**Sus scrofa LOC100739365 Protein NipSnap homolog 3A isoform 1**

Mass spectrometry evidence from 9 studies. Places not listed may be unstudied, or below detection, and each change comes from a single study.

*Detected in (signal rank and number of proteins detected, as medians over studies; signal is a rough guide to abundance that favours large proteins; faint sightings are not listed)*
  heart left ventricle [no. 510 of 2400 (2 studies, 430 to 590)]
  breast [no. 780 of 2200 (1 study)]
  kidney [no. 1000 of 3300 (1 study)]
  sperm [no. 820 of 1800 (1 study)]
  artery [no. 930 of 2100 (1 study)]
  lung [no. 1800 of 4600 (1 study)]
  liver [no. 2000 of 5600 (1 study)]
  lung [no. 2800 of 6100 (1 study)]
  pancreas [no. 2800 of 6000 (1 study)]